## Argininosuccinic acid

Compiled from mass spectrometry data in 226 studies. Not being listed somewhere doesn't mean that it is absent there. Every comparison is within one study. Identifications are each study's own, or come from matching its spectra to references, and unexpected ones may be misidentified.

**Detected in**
liver (Mus musculus) [18 studies]
heart (Mus musculus) [11 studies]
infected red blood cells (Plasmodium falciparum with Homo sapiens) [10 studies]
kidney (Mus musculus) [9 studies]
blood serum (Mus musculus) [9 studies]
blood plasma (Homo sapiens) [8 studies]
blood plasma (Mus musculus) [8 studies]
K562 cells (Homo sapiens) [6 studies]
bone marrow-derived macrophages (Mus musculus) [5 studies]
gastrocnemius muscle (Mus musculus) [5 studies]
cerebrospinal fluid (Mus musculus) [5 studies]
left ventricle (Homo sapiens) [4 studies]
urine (Homo sapiens) [4 studies]
brain (Mus musculus) [4 studies]
cecal contents (Mus musculus) [4 studies]
lung (Mus musculus) [4 studies]
liver (Homo sapiens) [3 studies]
cerebrospinal fluid (Homo sapiens) [3 studies]
quadriceps muscle (Mus musculus) [3 studies]
spleen (Mus musculus) [3 studies]
cecum (Mus musculus) [3 studies]
liver (Rattus norvegicus) [3 studies]
cultured cells (Saccharomyces cerevisiae) [3 studies]
skeletal muscle (Bos taurus) [2 studies]
larva (Danio rerio) [2 studies]
red blood cells (Homo sapiens) [2 studies]
CAR T cells (Homo sapiens) [2 studies]
right ventricle (Homo sapiens) [2 studies]
blood serum (Homo sapiens) [2 studies]
feces (Homo sapiens) [2 studies]
HEK293 cells (Homo sapiens) [2 studies]
A549 cells (Homo sapiens) [2 studies]
blood (Homo sapiens) [2 studies]
feces (Mus musculus) [2 studies]
skeletal muscle (Mus musculus) [2 studies]
brown adipose tissue (Mus musculus) [2 studies]
CD4+ T cells (Mus musculus) [2 studies]
colon (Mus musculus) [2 studies]
cerebral cortex (Mus musculus) [2 studies]
CD8+ T cells (Mus musculus) [2 studies]
retina (Mus musculus) [2 studies]
frontal cortex (Mus musculus) [2 studies]
right ventricle (Rattus norvegicus) [2 studies]
feces (microbial community with Mus musculus) [2 studies]
sea ice (microbial community) [2 studies]
cultured cells (Ampelomyces sp.) [1 study]
whole plant (Arabidopsis thaliana) [1 study]
cultured cells (Bacteroides fragilis) [1 study]
MDCK cells (Canis lupus familiaris) [1 study]
larva (Drosophila melanogaster) [1 study]
head (Drosophila melanogaster) [1 study]
cultured cells (Escherichia coli) [1 study]
latex (Hevea brasiliensis) [1 study]
PLC cells (Homo sapiens) [1 study]
scalp (Homo sapiens) [1 study]
prostate (Homo sapiens) [1 study]
HepG2 cells (Homo sapiens) [1 study]
fibroblasts (Homo sapiens) [1 study]
MCF7 cells (Homo sapiens) [1 study]
HK-2 cells (Homo sapiens) [1 study]
786-O cells (Homo sapiens) [1 study]
786-M1A cells (Homo sapiens) [1 study]
786-M2A cells (Homo sapiens) [1 study]
HOG cells (Homo sapiens) [1 study]
U2OS cells (Homo sapiens) [1 study]
midbrain organoids (Homo sapiens) [1 study]
thyroid (Homo sapiens) [1 study]
fallopian tube epithelial cells (Homo sapiens) [1 study]
ovarian cancer cells (Homo sapiens) [1 study]
UOK262 cells (Homo sapiens) [1 study]
amniotic fluid (Homo sapiens) [1 study]
prostate tumor xenograft (Homo sapiens with Mus musculus) [1 study]
multiple myeloma cells (Homo sapiens) [1 study]
esophagus (Homo sapiens) [1 study]
KURAMOCHI cells (Homo sapiens) [1 study]
CD8 CAR-T cells (Homo sapiens) [1 study]
primary tumor (Homo sapiens) [1 study]
metastatic tumor (Homo sapiens) [1 study]
glioblastoma cells (Homo sapiens) [1 study]
skin-derived cells (Homo sapiens) [1 study]
pulmonary artery smooth muscle cells (Homo sapiens) [1 study]
lymphoblastoid cells (Homo sapiens) [1 study]
MDA-MB-231 cells (Homo sapiens) [1 study]
HEK293T cells (Homo sapiens) [1 study]
lung tumor (Homo sapiens) [1 study]
T cells (Homo sapiens) [1 study]
MIA PaCa-2 cells (Homo sapiens) [1 study]
SEM cells (Homo sapiens) [1 study]
IMR-90 cells (Homo sapiens) [1 study]
H1299 cells (Homo sapiens) [1 study]
A-498 cells (Homo sapiens) [1 study]
UMRC-2 cells (Homo sapiens) [1 study]
UMRC-6 cells (Homo sapiens) [1 study]
clear cell renal cell carcinoma (Homo sapiens) [1 study]
kidney (Homo sapiens) [1 study]
right atrium (Homo sapiens) [1 study]
cerebellum (Homo sapiens) [1 study]
lymphoblastoid cell lines (Homo sapiens) [1 study]
neural progenitor cells (Homo sapiens) [1 study]
iPSC-derived neural progenitor cells (Homo sapiens) [1 study]
iPSC-derived forebrain neurons (Homo sapiens) [1 study]
iPSC-derived forebrain excitatory neurons (Homo sapiens) [1 study]
143B cells (Homo sapiens) [1 study]
143B cells (Homo sapiens with Saccharomyces cerevisiae) [1 study]
NALM-6 cells (Homo sapiens) [1 study]
REH cells (Homo sapiens) [1 study]
glioma stem cells (Homo sapiens) [1 study]
cultured cells (Komagataella phaffii) [1 study]
liver (Macaca fascicularis) [1 study]
blood serum (Macaca fascicularis) [1 study]
hepatic portal vein serum (Macaca fascicularis) [1 study]
cecal contents (Mesocricetus auratus) [1 study]
gut (Mus musculus) [1 study]
placenta (Mus musculus) [1 study]
ileum (Mus musculus) [1 study]
hindbrain (Mus musculus) [1 study]
feces (Mus musculus with Bacteroides acidifaciens) [1 study]
feces (Mus musculus with Clostridia) [1 study]
feces (Mus musculus with Escherichia coli) [1 study]
hypothalamus (Mus musculus) [1 study]
nucleus accumbens (Mus musculus) [1 study]
cecal contents (Mus musculus with Clostridioides difficile) [1 study]
tumor interstitial fluid (Mus musculus) [1 study]
small intestine contents (Mus musculus) [1 study]
soft tissue sarcoma (Mus musculus) [1 study]
duodenum (Mus musculus) [1 study]
skeletal muscle (tibialis anterior) (Mus musculus) [1 study]
skeletal muscle (upper arm) (Mus musculus) [1 study]
cecum (Mus musculus with Escherichia coli) [1 study]
hematopoietic stem and progenitor cells (Mus musculus) [1 study]
tumor-infiltrating neutrophils (Mus musculus) [1 study]
cecum (Mus musculus with microbial community) [1 study]
intestinal epithelial cells (Mus musculus) [1 study]
Fh1-/- cells (Mus musculus) [1 study]
kidney epithelial cells (Mus musculus) [1 study]
mesenchymal stem cells (Mus musculus) [1 study]
tumor-associated myeloid cells (Mus musculus) [1 study]
choroid plexus (Mus musculus) [1 study]
dorsal root ganglion (Mus musculus) [1 study]
cultured kidney cells (Mus musculus) [1 study]
fetal brain (Mus musculus) [1 study]
fetal heart (Mus musculus) [1 study]
fetal liver (Mus musculus) [1 study]
MEL cells (Mus musculus) [1 study]
erythroid progenitor cells (Mus musculus) [1 study]
small intestine (Mus musculus) [1 study]
embryonic liver (Mus musculus) [1 study]
embryonic cerebrospinal fluid (Mus musculus) [1 study]
colon mucosa (Mus musculus) [1 study]
extraocular muscle (Mus musculus) [1 study]
CAR-T cells (Mus musculus) [1 study]
bladder (Mus musculus) [1 study]
pancreas (Mus musculus) [1 study]
thymus (Mus musculus) [1 study]
tongue (Mus musculus) [1 study]
cortex (Mus musculus) [1 study]
hippocampus (Mus musculus) [1 study]
microglia (Mus musculus) [1 study]
proximal small intestine contents (Mus musculus) [1 study]
mid small intestine contents (Mus musculus) [1 study]
distal small intestine contents (Mus musculus) [1 study]
colon contents (Mus musculus) [1 study]
urine (Mus musculus) [1 study]
bone marrow-derived macrophages (Mus musculus with Escherichia coli) [1 study]
Pfa1 cells (Mus musculus) [1 study]
extensor digitorum longus muscle (Mus musculus) [1 study]
soleus muscle (Mus musculus) [1 study]
3T3-L1 cells (Mus musculus) [1 study]
HY15549 cells (Mus musculus) [1 study]
astrocytes (Mus musculus) [1 study]
small cell lung cancer cells (Mus musculus) [1 study]
T cells (Mus musculus) [1 study]
skeletal muscle (Oryctolagus cuniculus) [1 study]
cultured cells (Penicillium sp.) [1 study]
infected red blood cells (Plasmodium falciparum) [1 study]
fruit (Prunus armeniaca) [1 study]
hippocampus (Rattus norvegicus) [1 study]
cortex (Rattus norvegicus) [1 study]
hypothalamus (Rattus norvegicus) [1 study]
adrenal gland (Rattus norvegicus) [1 study]
cerebrospinal fluid (Rattus norvegicus) [1 study]
cerebral cortex (Rattus norvegicus) [1 study]
blood plasma (Rattus norvegicus) [1 study]
cultured cells (Salmonella enterica) [1 study]
adult female worms (Schistosoma mansoni) [1 study]
tadpole (Xenopus tropicalis) [1 study]
whole tadpole (Xenopus tropicalis) [1 study]
gut (microbial community with Mus musculus) [1 study]
small intestine contents (microbial community with Mus musculus) [1 study]
cecal contents (microbial community with Mus musculus) [1 study]
small intestine lumen (microbial community with Homo sapiens) [1 study]
feces (microbial community with Homo sapiens) [1 study]
seawater (microbial community) [1 study]

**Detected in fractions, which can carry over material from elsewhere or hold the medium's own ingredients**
cardiac fibroblasts, culture medium (Homo sapiens) [1 study]
CAR-T cells, culture medium (Homo sapiens) [1 study]
heart interstitial fluid, interstitial fluid (Mus musculus) [1 study]
kidney interstitial fluid, interstitial fluid (Mus musculus) [1 study]
liver interstitial fluid, interstitial fluid (Mus musculus) [1 study]
lung interstitial fluid, interstitial fluid (Mus musculus) [1 study]
mesenchymal stem cells, cytosol (Mus musculus) [1 study]
mesenchymal stem cells, mitochondria (Mus musculus) [1 study]
culture medium (Mus musculus) [1 study]

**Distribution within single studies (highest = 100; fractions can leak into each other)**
Mus musculus: midbrain 100, pons 99, thalamus 98, medulla 90, down to hippocampus 45
Mus musculus: kidney interstitial fluid interstitial fluid 100, heart interstitial fluid interstitial fluid 70, lung interstitial fluid interstitial fluid 9, liver interstitial fluid interstitial fluid 7
Homo sapiens: HK-2 cells 100, 786-M1A cells 70, 786-M2A cells 48, 786-O cells 16

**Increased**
MDI differentiation day 2 vs undifferentiated [mouse 3T3-L1 cells]: 4.8-fold (n=3)
MDI differentiation day 4 vs undifferentiated [mouse 3T3-L1 cells]: 3.8-fold (n=3)
MDI differentiation day 8 vs undifferentiated [mouse 3T3-L1 cells]: 5.2-fold (n=3)
day 7 of differentiation vs day 0, control siRNA [mouse 3T3-L1 cells]: quantified only in si-Ctr day 7 (n=3)
dimethyl-α-KG vs none, Idh3b siRNA, day 7 of differentiation [mouse 3T3-L1 cells]: 3.3-fold (n=3)
1 mM dimethyl-alpha-ketoglutarate vs vehicle (methyl acetate) [human 8988T pancreatic cancer cells]: 3.5-fold (n=3)
LPS priming and ATP stimulation vs untreated [bone marrow-derived macrophages from mice, cultured with L929-conditioned medium]: 1.8-fold (n=4)
JX06 vs no JX06, both LPS-primed and ATP-stimulated [bone marrow-derived macrophages from mice, cultured with L929-conditioned medium]: 1.8-fold (n=4)
streptomycin treatment vs untreated [cecal contents of adult C57BL/6 mice]: 4.9-fold (n=4)
amoxicillin vs vehicle [luminal contents of the cecum of C57BL/6 mice]: 2.3-fold (n=6)
4 h methionine removal vs 0 h (methionine-supplemented) [met6 knockout Saccharomyces cerevisiae CEN.PK cells]: 1.8-fold (n=3)
4 h after SAM withdrawal vs 0 h [SAM1 SAM2 double-knockout Saccharomyces cerevisiae cells (CEN.PK)]: 1.8-fold (n=3)
15 h after SAM withdrawal vs 0 h [SAM1 SAM2 double-knockout Saccharomyces cerevisiae cells (CEN.PK)]: 2-fold (n=3)
medium after 48 h of activated T cell culture vs blank medium at 48 h [culture medium conditioned by activated mouse OT-I CD8+ T cells vs cell culture medium without cells, incubated for 48 h]: 1.7-fold (n=3)
Fh1 knockout vs Fh1fl/fl, both with non-targeting siRNA [mouse Fh1-/- kidney-derived cell clones CL1 and CL19 vs mouse Fh1fl/fl kidney-derived cells]: 94-fold (n=5)
CHCHD10 S55L mutant vs wild type at 125 days [heart tissue of mice]: 2.2-fold (n=6)
TB-peptide after LPS vs LPS alone (3 mg/kg LPS, 18 h) [hearts of young adult (10-week-old) male C57BL/6J mice]: 1.7-fold (n=6)
24-month-old vs 3-month-old [heart of male C57BL/6NCrl mice]: 2.7-fold (n=7)
Fragile X syndrome vs CRISPR-corrected isogenic control [iPSC-derived forebrain excitatory neurons differentiated in culture for 4 weeks]: 1.7-fold (n=5)
Fh1 knockout vs Fh1 floxed, both with Cas9 only [Fh1 floxed mouse kidney epithelial cells expressing Cas9]: 87-fold (n=3)
Fh1 knockout vs Fh1 floxed, both with Cas9 only [Fh1 floxed mouse kidney epithelial cells expressing Cas9]: 66-fold (n=3)
low-nutrient diet vs standard diet, in control larvae [whole wandering third-instar larvae of Drosophila melanogaster carrying daGAL4 driver only]: 2-fold (n=5)
ndufs2-/- vs wild type [whole 7-day-old zebrafish larvae]: 5.7-fold (n=3)
involution day 4 vs lactation day 10 [liver of female rats]: 2-fold (n=4)
involution day 8 vs lactation day 10 [liver of female rats]: 1.9-fold (n=5)
high-fat diet with 1.5% BHA vs high-fat diet alone [liver of adult male and female C57BL/6J mice]: 2.3-fold (n=14)
BCS vs vehicle [human NALM6 leukemia cells]: 1.5-fold (n=3)
SLC31A1 knockout vs control intergenic sgRNA, both expressing RFP [human SEM leukemia cells expressing RFP]: 2-fold (n=3)
pyruvate and uridine supplementation vs none, both with 50 uM BCS [human SEM leukemia cells]: 2.6-fold (n=3)
100 µM TTM (6 h) vs DMSO (2 h) [human SEM leukemia cells]: 2-fold (n=3)
LPL transgenic vs wild type, both on a high-fat diet [gastrocnemius muscle of adult rabbits fed a high-fat diet for 16 weeks]: 1.8-fold (n=9)
pasture-finished vs grain-finished [cooked pectoralis profundus muscle of Black Angus cattle]: 2.1-fold (n=18)
streptomycin treatment vs untreated [lower small intestine contents of adult C57BL/6 mice]: 4.3-fold (n=4)
7 Gy irradiation vs not irradiated, both saline-infused [spleen of mice]: 1.7-fold (n=4)
11 Gy irradiation vs not irradiated, both saline-infused [spleen of mice]: 1.7-fold (n=4)
10 Gy irradiation vs not irradiated, both iron-infused [spleen of mice]: 1.9-fold (n=5)
11 Gy irradiation vs not irradiated, both iron-infused [spleen of mice]: 2.2-fold (n=5)
E8I-Cre ATF4 transgene expression vs no-Cre control [CD3/CD28-activated OT-1 T cells from mouse splenocytes]: 4.9-fold (n=4)
radiation plus nanoparticle therapy vs radiation alone [Gr1-positive tumor-associated myeloid cells isolated by magnetic beads from brain tumors of glioma-bearing mice]: 6.9-fold (n=3)

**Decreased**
antimycin and myxothiazol (24 h) vs ethanol vehicle, in wild-type cells [human 143B osteosarcoma cells]: 1.8-fold (n=3)
Idh3b siRNA vs control siRNA, day 7 of differentiation [mouse 3T3-L1 cells]: 2.5-fold (n=3)
786-M2A ccRCC cells vs HK2 renal epithelial cells [human 786-M2A clear cell renal carcinoma metastatic cells cultured in Plasmax with 2.5% FBS vs human HK2 renal proximal tubule epithelial cells cultured in Plasmax with 2.5% FBS]: 1.6-fold (n=12)
786-O ccRCC cells vs HK2 renal epithelial cells [human 786-O clear cell renal carcinoma cells cultured in Plasmax with 2.5% FBS vs human HK2 renal proximal tubule epithelial cells cultured in Plasmax with 2.5% FBS]: 5.1-fold (n=12)
E. lenta AB12n2 colonization vs germ-free [serum of gnotobiotic male C57BL/6J mice]: 1.7-fold (n=4)
Th17 conditions vs no added cytokines, wild type [in vitro differentiated CD4+ T cells from wild-type C57BL/6 mice]: 2.3-fold (n=3)
GOT1 knockout vs wild type, activated for 24 h [OT-I CD8+ T cells from mouse spleen and lymph nodes, activated in culture with anti-CD3 and anti-CD28]: 1.6-fold (n=3)
G6pd knockout vs G6pd control [activated splenic naive CD8+ T cells from male C57BL/6J mice, cultured with anti-CD3, anti-CD28 and IL-2 for 24 h]: 10-fold (n=3)
30 h after C. difficile challenge vs before challenge [cecal content of cefoperazone-treated adult C57BL/6 mice]: 2.7-fold (n=7)
embryonic (E14.5) CSF vs adult female CSF, both fresh [fresh cerebrospinal fluid of CD-1 mice vs fresh cerebrospinal fluid of adult CD-1 mice]: 9.6-fold (n=4)
embryonic (E14.5) CSF vs adult male CSF, both fresh [fresh cerebrospinal fluid of CD-1 mice vs fresh cerebrospinal fluid of adult CD-1 mice]: 11-fold (n=4)
embryonic (E14.5) CSF vs adult female CSF, both frozen [frozen cerebrospinal fluid of CD-1 mice vs frozen cerebrospinal fluid of adult CD-1 mice]: 10-fold (n=4)
embryonic (E14.5) CSF vs adult male CSF, both frozen [frozen cerebrospinal fluid of CD-1 mice vs frozen cerebrospinal fluid of adult CD-1 mice]: 15-fold (n=4)
CNS leukemia vs healthy control [cerebrospinal fluid of adult NOD-SCID mice]: 2.5-fold (n=4)
histone H3 H113N mutant vs wild type [Saccharomyces cerevisiae cells grown in synthetic complete medium]: 1.9-fold (n=5)
GSH1 deletion vs wild type [Saccharomyces cerevisiae cells grown in synthetic complete medium]: 3.6-fold (n=5)
early stage ESCC tumour vs normal tissue [esophageal mucosa tissue from people with or without esophageal squamous cell carcinoma]: 1.9-fold (n=16)
Clostridia consortium colonization vs germ-free [feces of germ-free C57BL/6 mice]: 6.6-fold (n=4)
Escherichia coli colonization vs germ-free [feces of germ-free C57BL/6 mice]: 2.1-fold (n=3)
SUCLA2-mutant patient vs control fibroblasts, standard culture [cultured human fibroblasts from patients]: 4.3-fold (n=7)
20 mM N-methyl-arginine vs PBS vehicle, in sgTomato control cells [human HEK293 cells grown in DMEM with 10% dialyzed FBS]: 1.7-fold (n=3)
20 mM N-methyl-arginine vs PBS vehicle, in ALDH7A1 knockout cells [human HEK293 cells grown in DMEM with 10% dialyzed FBS]: 1.8-fold (n=3)
P. falciparum-infected vs uninfected red blood cells, both untreated [magnetically purified Plasmodium falciparum 3D7 trophozoite-infected human red blood cells vs uninfected human red blood cells]: 2.4-fold (n=3, technical repeats)
Dars2 knockout vs control, both Dars2 fl/fl mice given tamoxifen [intestinal epithelial cells from the proximal small intestine of adult Dars2 fl/fl mice]: 2.6-fold (n=8)
high-fat diet vs normal chow diet [liver of adult male and female C57BL/6J mice]: 2.3-fold (n=39)
100 nM folic acid vs 2,000 nM folic acid, both with vehicle [mouse erythroleukemia (MEL) cells]: 1.5-fold (n=3)
inosine vs vehicle, both in 2,000 nM folic acid [mouse erythroleukemia (MEL) cells]: 1.9-fold (n=3)
AICAR (500 nM) vs vehicle, both in 2000 nM folic acid [mouse erythroleukemia (MEL) cells]: 4-fold (n=3)
SHIN1 (1.25 uM) vs vehicle, both in 2000 nM folic acid [mouse erythroleukemia (MEL) cells]: 4.7-fold (n=3)
100 nM folic acid for 1 day vs 2,000 nM folic acid [mouse erythroleukemia (MEL) cells in culture]: 1.5-fold (n=4)
100 nM folic acid for 2 days vs 2,000 nM folic acid [mouse erythroleukemia (MEL) cells in culture]: 1.9-fold (n=4)
100 nM folic acid for 4 days vs 2,000 nM folic acid [mouse erythroleukemia (MEL) cells in culture]: 3-fold (n=4)
100 nM folic acid for 6 days vs 2,000 nM folic acid [mouse erythroleukemia (MEL) cells in culture]: 2.8-fold (n=3)
100 nM folic acid for 8 days vs 2,000 nM folic acid [mouse erythroleukemia (MEL) cells in culture]: 3.2-fold (n=3)
100 nM vs 2000 nM folic acid, both with vehicle [mouse erythroleukemia (MEL) cells]: 2.4-fold (n=4)
GF109203X vs vehicle, both at 2000 nM folic acid [mouse erythroleukemia (MEL) cells]: 2.5-fold (n=4)
GF109203X vs vehicle, both at 100 nM folic acid [mouse erythroleukemia (MEL) cells]: 1.8-fold (n=4)
hypoxia vs normoxia [cytosolic fraction of mouse bone marrow mesenchymal stem cells, cultured]: 2.1-fold (n=4)
6-mercaptopurine (24 h) vs none, both with BCS [human SEM B-cell acute lymphoblastic leukemia cells]: 1.6-fold (n=3)
ASCL1-high neuroendocrine floaters vs ASCL1-low non-neuroendocrine stickers [small cell lung cancer cells derived from Rb1/Trp53 floxed (RP) mouse tumours]: 3.4-fold (n=10)

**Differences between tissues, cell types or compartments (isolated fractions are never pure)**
liver vs heart [Mus musculus]: 1.9-fold higher (n=8)
liver vs heart interstitial fluid [Mus musculus interstitial fluid]: 15-fold lower (n=8)
lung vs heart interstitial fluid [Mus musculus interstitial fluid]: 6.2-fold lower (n=8)
tumor interstitial fluid vs plasma [Mus musculus]: 2.8-fold higher (n=14)